== NPC intracellular cholesterol transporter 2 (npc2), Danio rerio ==

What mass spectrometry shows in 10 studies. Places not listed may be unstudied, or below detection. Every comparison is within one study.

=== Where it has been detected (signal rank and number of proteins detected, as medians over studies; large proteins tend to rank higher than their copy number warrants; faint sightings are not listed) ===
- larva — no. 480 of 960 (1 study)
- brain — no. 470 of 800 (1 study)
- embryo — no. 1300 of 5700 (2 studies, 530 to 2000)
- larval trunk — no. 1600 of 5700 (1 study)
- retina — no. 790 of 1300 (1 study)
- PAC2 cells — no. 1800 of 6400 (1 study)
- endothelial cells — no. 1000 of 2000 (1 study)
- gastrointestinal tract — no. 950 of 1700 (1 study)
- liver — no. 2100 of 5200 (1 study)